# TG 18:0_18:1_18:0

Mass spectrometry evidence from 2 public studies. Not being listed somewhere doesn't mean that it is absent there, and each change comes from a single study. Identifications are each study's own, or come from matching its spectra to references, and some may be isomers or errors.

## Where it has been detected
• feces (Homo sapiens) [1 study]
• lung (Mus musculus) [1 study]
• lung (Mus musculus with Mycobacterium tuberculosis) [1 study]